== 2-oxoisovalerate dehydrogenase subunit alpha (BCKDHA), Canis lupus ==

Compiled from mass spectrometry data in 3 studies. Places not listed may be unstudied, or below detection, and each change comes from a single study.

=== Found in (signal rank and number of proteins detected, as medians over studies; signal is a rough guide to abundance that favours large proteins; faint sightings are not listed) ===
• mammary tumor	no. 960 of 2000 (1 study)
• endothelial colony-forming cells	no. 3300 of 7200 (1 study)

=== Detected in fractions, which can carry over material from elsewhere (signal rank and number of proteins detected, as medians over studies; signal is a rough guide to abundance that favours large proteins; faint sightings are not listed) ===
• distal colon, mucus	no. 970 of 3600 (1 study)